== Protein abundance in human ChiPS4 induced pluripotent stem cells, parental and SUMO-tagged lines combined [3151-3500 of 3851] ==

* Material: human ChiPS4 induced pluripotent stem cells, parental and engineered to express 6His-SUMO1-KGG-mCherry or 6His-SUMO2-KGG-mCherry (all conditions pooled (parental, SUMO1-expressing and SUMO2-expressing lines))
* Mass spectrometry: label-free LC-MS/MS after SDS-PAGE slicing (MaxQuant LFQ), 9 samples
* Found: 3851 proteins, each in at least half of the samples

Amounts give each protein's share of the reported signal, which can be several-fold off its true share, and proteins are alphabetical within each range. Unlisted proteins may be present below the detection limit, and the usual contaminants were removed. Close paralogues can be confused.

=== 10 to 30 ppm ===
gene name,protein name
ABCD3,ATP-binding cassette sub-family D member 3
ACYP1,Acylphosphatase-1
ADPGK,ADP-dependent glucokinase
AGPAT1,1-acyl-sn-glycerol-3-phosphate acyltransferase alpha
ALG2,"Alpha-1,3/1,6-mannosyltransferase ALG2"
ARFIP2,Arfaptin-2
ARRB2,Beta-arrestin-2
CCDC59,Thyroid transcription factor 1-associated protein 26
DERA,Deoxyribose-phosphate aldolase
DNAJC13,DnaJ homolog subfamily C member 13
FASTKD2,"FAST kinase domain-containing protein 2, mitochondrial"
FLYWCH2,FLYWCH family member 2
GAN,Gigaxonin
GMPR2,GMP reductase 2
GOLPH3L,Golgi phosphoprotein 3-like
M6PR,Cation-dependent mannose-6-phosphate receptor
MAGI1,"Membrane-associated guanylate kinase, WW and PDZ domain-containing protein 1"
MEMO1,Protein MEMO1
MTG1,Mitochondrial ribosome-associated GTPase 1
MTR,Methionine synthase
ORC5,Origin recognition complex subunit 5
PAIP1,Polyadenylate-binding protein-interacting protein 1
PIGS,GPI-anchor transamidase component PIGS
PITRM1,"Presequence protease, mitochondrial"
PLEKHF1,Pleckstrin homology domain-containing family F member 1
POLR2F,"DNA-directed RNA polymerases I, II, and III subunit RPABC2"
PPL,Periplakin
PRCC,Proline-rich protein PRCC
PUDP,Pseudouridine-5'-phosphatase
RIOX1,Ribosomal oxygenase 1
ROCK2,Rho-associated protein kinase 2
SCAF8,SR-related and CTD-associated factor 8
SDF2,Stromal cell-derived factor 2
SMARCC2,SWI/SNF complex subunit SMARCC2
SMIM20,Small integral membrane protein 20
STRN3,Striatin-3
TIMM9,Mitochondrial import inner membrane translocase subunit Tim9
TMEM209,Transmembrane protein 209
TRIM22,E3 ubiquitin-protein ligase TRIM22
UBE2Z,Ubiquitin-conjugating enzyme E2 Z
YBEY,Endoribonuclease YbeY
ZNF532,Zinc finger protein 532

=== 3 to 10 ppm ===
gene,protein name
ABCB7,"Iron-sulfur clusters transporter ABCB7, mitochondrial"
ABCC1,Multidrug resistance-associated protein 1
ABI1,Abl interactor 1
ABI2,Abl interactor 2
ACAA1,"3-ketoacyl-CoA thiolase, peroxisomal"
ACAP2,"Arf-GAP with coiled-coil, ANK repeat and PH domain-containing protein 2"
ADAM10,Disintegrin and metalloproteinase domain-containing protein 10
ADK,Adenosine kinase
ADPRS,ADP-ribosylhydrolase ARH3
AGTRAP,Type-1 angiotensin II receptor-associated protein
AKAP13,A-kinase anchor protein 13
ALCAM,CD166 antigen
ALG1,Chitobiosyldiphosphodolichol beta-mannosyltransferase
ALG5,Dolichyl-phosphate beta-glucosyltransferase
ALKBH4,Alpha-ketoglutarate-dependent dioxygenase alkB homolog 4
ANKFY1,Rabankyrin-5
ANKRD28,Serine/threonine-protein phosphatase 6 regulatory ankyrin repeat subunit A
AP4S1,AP-4 complex subunit sigma-1
APLP2,Amyloid beta precursor like protein 2
ARHGAP17,Rho GTPase-activating protein 17
ARHGEF1,Rho guanine nucleotide exchange factor 1
ARID2,AT-rich interactive domain-containing protein 2
ARL5B,ADP-ribosylation factor-like protein 5B
ARL6IP4,ADP-ribosylation factor-like protein 6-interacting protein 4
ARL6IP5,PRA1 family protein 3
ATP1A3,Sodium/potassium-transporting ATPase subunit alpha-3
ATP6AP1,V-type proton ATPase subunit S1
ATRX,Transcriptional regulator ATRX
AUP1,Lipid droplet-regulating VLDL assembly factor AUP1
BABAM1,BRISC and BRCA1-A complex member 1
BAK1,Bcl-2 homologous antagonist/killer
BCAR1,Breast cancer anti-estrogen resistance protein 1
BCL2L13,Bcl-2-like protein 13
BEND3,BEN domain-containing protein 3
BRD2,Bromodomain-containing protein 2
BST2,Bone marrow stromal antigen 2
BTAF1,TATA-binding protein-associated factor 172
BUB1,Mitotic checkpoint serine/threonine-protein kinase BUB1
C5orf22,UPF0489 protein C5orf22
CARS2,"Probable cysteine--tRNA ligase, mitochondrial"
CASC3,Protein CASC3
CASP6,Caspase-6
CC2D1A,Coiled-coil and C2 domain-containing protein 1A
CCDC137,Coiled-coil domain-containing protein 137
CCDC25,Coiled-coil domain-containing protein 25
CCNH,Cyclin-H
CCZ1/CCZ1B,Vacuolar fusion protein CCZ1 homolog
CD74,HLA class II histocompatibility antigen gamma chain
CDC27,Cell division cycle protein 27 homolog
CDC40,Pre-mRNA-processing factor 17
CDCA2,Cell division cycle-associated protein 2
CDCA7L,Cell division cycle-associated 7-like protein
CDK6,Cyclin-dependent kinase 6
CDK7,Cyclin-dependent kinase 7
CDK9,Cyclin-dependent kinase 9
CDS2,Phosphatidate cytidylyltransferase 2
CEP170,Centrosomal protein of 170 kDa
CFL2,Cofilin-2
CHID1,Chitinase domain-containing protein 1
CHTF18,Chromosome transmission fidelity protein 18 homolog
CMAS,N-acylneuraminate cytidylyltransferase
CMBL,Carboxymethylenebutenolidase homolog
CMTR1,Cap-specific mRNA (nucleoside-2'-O-)-methyltransferase 1
CNOT11,CCR4-NOT transcription complex subunit 11
COG8,Conserved oligomeric Golgi complex subunit 8
COL14A1,Collagen alpha-1(XIV) chain
COQ7,"NADPH-dependent 3-demethoxyubiquinone 3-hydroxylase, mitochondrial"
COX18,"Cytochrome c oxidase assembly protein COX18, mitochondrial"
CSK,Tyrosine-protein kinase CSK
CTTNBP2NL,CTTNBP2 N-terminal-like protein
CUL5,Cullin-5
CWF19L1,CWF19-like protein 1
CYB5R1,NADH-cytochrome b5 reductase 1
DBT,"Lipoamide acyltransferase component of branched-chain alpha-keto acid dehydrogenase complex, mitochondrial"
DCK,Deoxycytidine kinase
DCTN4,Dynactin subunit 4
DECR2,"Peroxisomal 2,4-dienoyl-CoA reductase [(3E)-enoyl-CoA-producing]"
DHRS7B,Dehydrogenase/reductase SDR family member 7B
DHX57,Putative ATP-dependent RNA helicase DHX57
DHX8,ATP-dependent RNA helicase DHX8
DIAPH3,Protein diaphanous homolog 3
DIP2B,Disco-interacting protein 2 homolog B
DLG1,Disks large homolog 1
DNAJB12,DnaJ homolog subfamily B member 12
DNAJC15,DnaJ homolog subfamily C member 15
DNPEP,Aspartyl aminopeptidase
DOLPP1,Dolichyldiphosphatase 1
EFL1,Elongation factor-like GTPase 1
EIF2D,Eukaryotic translation initiation factor 2D
ELP6,Elongator complex protein 6
EML1,Echinoderm microtubule-associated protein-like 1
EPHA2,Ephrin type-A receptor 2
ERAL1,"GTPase Era, mitochondrial"
ERG28,Ergosterol biosynthetic protein 28 homolog
ESYT2,Extended synaptotagmin-2
EXD2,Exonuclease 3'-5' domain-containing protein 2
EXOSC9,Exosome complex component RRP45
EYA3,Protein phosphatase EYA3
FAF1,FAS-associated factor 1
FAM118B,Protein FAM118B
FAM83D,Protein FAM83D
FBXO7,F-box only protein 7
FLT1,Vascular endothelial growth factor receptor 1
FLVCR1,Choline/ethanolamine transporter FLVCR1
FN3KRP,Ketosamine-3-kinase
FNTA,Protein farnesyltransferase/geranylgeranyltransferase type-1 subunit alpha
FTO,Alpha-ketoglutarate-dependent dioxygenase FTO
FUNDC2,FUN14 domain-containing protein 2
GALNT1,Polypeptide N-acetylgalactosaminyltransferase 1
GATAD2B,Transcriptional repressor p66-beta
GBE1,"1,4-alpha-glucan-branching enzyme"
GLTP,Glycolipid transfer protein
GNAO1,Guanine nucleotide-binding protein G(o) subunit alpha
GOLGA4,Golgin subfamily A member 4
GOPC,Golgi-associated PDZ and coiled-coil motif-containing protein
GPATCH4,G patch domain-containing protein 4
GPN1,GPN-loop GTPase 1
HAUS1,HAUS augmin-like complex subunit 1
HEATR6,HEAT repeat-containing protein 6
HEXA,Beta-hexosaminidase subunit alpha
HEXIM1,Protein HEXIM1
HSP90AB4P,Putative heat shock protein HSP 90-beta 4
HSPA13,Heat shock 70 kDa protein 13
HUS1,Checkpoint protein HUS1
INTS1,Integrator complex subunit 1
INTS11,Integrator complex subunit 11
ISCA1,"Iron-sulfur cluster assembly 1 homolog, mitochondrial"
ITGA5,Integrin alpha-5
ITSN1,Intersectin-1
IVNS1ABP,Influenza virus NS1A-binding protein
JMJD1C,Probable JmjC domain-containing histone demethylation protein 2C
KAT7,Histone acetyltransferase KAT7
KDM2B,Lysine-specific demethylase 2B
KIF20B,Kinesin-like protein KIF20B
KRT7,"Keratin, type II cytoskeletal 7"
LAMTOR5,Ragulator complex protein LAMTOR5
LRRN1,Leucine-rich repeat neuronal protein 1
LXN,Latexin
LYN,Tyrosine-protein kinase Lyn
LYRM7,Complex III assembly factor LYRM7
MAGED1,Melanoma-associated antigen D1
MAP2K4,Dual specificity mitogen-activated protein kinase kinase 4
MAPKAPK3,MAP kinase-activated protein kinase 3
MAVS,Mitochondrial antiviral-signaling protein
MEAK7,MTOR-associated protein MEAK7
MED22,Mediator of RNA polymerase II transcription subunit 22
MED24,Mediator of RNA polymerase II transcription subunit 24
METTL14,N(6)-adenosine-methyltransferase non-catalytic subunit METTL14
METTL15,12S rRNA N(4)-cytidine methyltransferase METTL15
METTL26,Methyltransferase-like 26
METTL5,rRNA N(6)-adenosine-methyltransferase METTL5
MGA,MAX gene-associated protein
MINPP1,Multiple inositol polyphosphate phosphatase 1
MME,Neprilysin
MMTAG2,Multiple myeloma tumor-associated protein 2
MRPL54,Large ribosomal subunit protein mL54
MRPL55,Large ribosomal subunit protein mL55
MRPS18A,Large ribosomal subunit protein mL66
MRPS21,Small ribosomal subunit protein bS21m
MRS2,"Magnesium transporter MRS2 homolog, mitochondrial"
MSMO1,Methylsterol monooxygenase 1
MTHFS,5-formyltetrahydrofolate cyclo-ligase
MTOR,Serine/threonine-protein kinase mTOR
MTX3,Metaxin-3
MVB12A,Multivesicular body subunit 12A
MYADM,Myeloid-associated differentiation marker
MYL6B,Myosin light chain 6B
MYO18A,Unconventional myosin-XVIIIa
MYO9B,Unconventional myosin-IXb
NAF1,H/ACA ribonucleoprotein complex non-core subunit NAF1
NBN,Nibrin
NCBP3,Nuclear cap-binding protein subunit 3
NENF,Neudesin
NIPBL,Nipped-B-like protein
NMD3,60S ribosomal export protein NMD3
NMRAL1,NmrA-like family domain-containing protein 1
NPTN,Neuroplastin
NRK,Nik-related protein kinase
NUCKS1,Nuclear ubiquitous casein and cyclin-dependent kinase substrate 1
ORC4,Origin recognition complex subunit 4
PAPSS2,Bifunctional 3'-phosphoadenosine 5'-phosphosulfate synthase 2
PCF11,Pre-mRNA cleavage complex 2 protein Pcf11
PDLIM2,PDZ and LIM domain protein 2
PEG10,Retrotransposon-derived protein PEG10
PEX14,Peroxisomal membrane protein PEX14
PEX19,Peroxisomal biogenesis factor 19
PHF23,PHD finger protein 23
PHF3,PHD finger protein 3
PHF6,PHD finger protein 6
PIGT,GPI-anchor transamidase component PIGT
PIK3C3,Phosphatidylinositol 3-kinase catalytic subunit type 3
PIP4K2A,Phosphatidylinositol 5-phosphate 4-kinase type-2 alpha
PIP4K2C,Phosphatidylinositol 5-phosphate 4-kinase type-2 gamma
PKP3,Plakophilin-3
PLXNB2,Plexin-B2
PMS1,PMS1 protein homolog 1
POFUT1,GDP-fucose protein O-fucosyltransferase 1
POLE,DNA polymerase epsilon catalytic subunit A
POLR3C,DNA-directed RNA polymerase III subunit RPC3
PON2,Serum paraoxonase/arylesterase 2
PPFIA1,Liprin-alpha-1
PPP1R2/PPP1R2B,Protein phosphatase inhibitor 2
PPP4R2,Serine/threonine-protein phosphatase 4 regulatory subunit 2
PPP6R1,Serine/threonine-protein phosphatase 6 regulatory subunit 1
PPWD1,Peptidylprolyl isomerase domain and WD repeat-containing protein 1
PRDM14,PR domain zinc finger protein 14
PREB,Guanine nucleotide-exchange factor SEC12
PRP4K,Serine/threonine-protein kinase PRP4 homolog
PRPF38A,Pre-mRNA-splicing factor 38A
PRTFDC1,Phosphoribosyltransferase domain-containing protein 1
PTGIS,Prostacyclin synthase
PTPRF,Receptor-type tyrosine-protein phosphatase F
PTPRZ1,Receptor-type tyrosine-protein phosphatase zeta
RAB19,Ras-related protein Rab-19
RAB25,Ras-related protein Rab-25
RAB39B,Ras-related protein Rab-39B
RACGAP1,Rac GTPase-activating protein 1
RAMAC,RNA guanine-N7 methyltransferase activating subunit
RAP1GDS1,Rap1 GTPase-GDP dissociation stimulator 1
RARRES2,Retinoic acid receptor responder protein 2
RASAL2,Ras GTPase-activating protein nGAP
RBFOX2,RNA binding protein fox-1 homolog 2
RBM19,Probable RNA-binding protein 19
RBM33,RNA-binding protein 33
RBMXL1,"RNA binding motif protein, X-linked-like-1"
REEP6,Receptor expression-enhancing protein 6
RELCH,RAB11-binding protein RELCH
RER1,Protein RER1
RETREG3,Reticulophagy regulator 3
RIOK1,Serine/threonine-protein kinase RIO1
RIPK1,Receptor-interacting serine/threonine-protein kinase 1
RNF181,E3 ubiquitin-protein ligase RNF181
RNF214,RING finger protein 214
RNF220,E3 ubiquitin-protein ligase RNF220
RNF40,E3 ubiquitin-protein ligase BRE1B
RPRD2,Regulation of nuclear pre-mRNA domain-containing protein 2
RSRC2,Arginine/serine-rich coiled-coil protein 2
SCAF11,Protein SCAF11
SCCPDH,Saccharopine dehydrogenase-like oxidoreductase
SCYL1,N-terminal kinase-like protein
SDE2,Splicing regulator SDE2
SDF2L1,Stromal cell-derived factor 2-like protein 1
SDR39U1,Epimerase family protein SDR39U1
SERPINB1,Leukocyte elastase inhibitor
SERPINF1,Pigment epithelium-derived factor
SH3GLB2,Endophilin-B2
SINHCAF,SIN3-HDAC complex-associated factor
SKA2,Spindle and kinetochore-associated protein 2
SKIC2,Superkiller complex protein 2
SLC25A20,Mitochondrial carnitine/acylcarnitine carrier protein
SLC25A24,Mitochondrial adenyl nucleotide antiporter SLC25A24
SLC7A1,High affinity cationic amino acid transporter 1
SMAP1,Stromal membrane-associated protein 1
SMC6,Structural maintenance of chromosomes protein 6
SMG9,Nonsense-mediated mRNA decay factor SMG9
SNF8,Vacuolar-sorting protein SNF8
SPECC1L,Cytospin-A
SPRYD4,SPRY domain-containing protein 4
SQLE,Squalene monooxygenase
SRFBP1,Serum response factor-binding protein 1
SRPK2,SRSF protein kinase 2
SS18,Protein SSXT
STARD7,"StAR-related lipid transfer protein 7, mitochondrial"
STAT2,Signal transducer and activator of transcription 2
STEEP1,STING ER exit protein
STX12,Syntaxin-12
STX5,Syntaxin-5
STXBP3,Syntaxin-binding protein 3
SULT1A3,Sulfotransferase 1A3
SV2A,Synaptic vesicle glycoprotein 2A
TAF6,Transcription initiation factor TFIID subunit 6
TBCC,Tubulin-specific chaperone C
TFB2M,"Dimethyladenosine transferase 2, mitochondrial"
THOC3,THO complex subunit 3
TIMM21,Mitochondrial import inner membrane translocase subunit Tim21
TIMM29,Mitochondrial import inner membrane translocase subunit Tim29
TM9SF4,Transmembrane 9 superfamily member 4
TMEM263,Transmembrane protein 263
TMEM30A,Cell cycle control protein 50A
TMEM38B,Trimeric intracellular cation channel type B
TMUB1,Transmembrane and ubiquitin-like domain-containing protein 1
TNPO2,Transportin-2
TOX4,TOX high mobility group box family member 4
TRABD,TraB domain-containing protein
TRAPPC2L,Trafficking protein particle complex subunit 2-like protein
TRIM65,E3 ubiquitin-protein ligase TRIM65
TRUB1,Pseudouridylate synthase TRUB1
TTI2,TELO2-interacting protein 2
TTN,Titin
TUT1,Speckle targeted PIP5K1A-regulated poly(A) polymerase
UAP1,UDP-N-acetylhexosamine pyrophosphorylase
UBA5,Ubiquitin-like modifier-activating enzyme 5
UBE4A,Ubiquitin conjugation factor E4 A
UGT8,2-hydroxyacylsphingosine 1-beta-galactosyltransferase
USP15,Ubiquitin carboxyl-terminal hydrolase 15
USP19,Ubiquitin carboxyl-terminal hydrolase 19
VAV2,Guanine nucleotide exchange factor VAV2
VPS33A,Vacuolar protein sorting-associated protein 33A
VPS33B,Vacuolar protein sorting-associated protein 33B
WASF2,Actin-binding protein WASF2
WDR4,tRNA (guanine-N(7)-)-methyltransferase non-catalytic subunit WDR4
WDR48,WD repeat-containing protein 48
WDR74,WD repeat-containing protein 74
WFS1,Wolframin
XPC,DNA repair protein complementing XP-C cells
YTHDC2,3'-5' RNA helicase YTHDC2
YTHDF1,YTH domain-containing family protein 1
ZMYM4,Zinc finger MYM-type protein 4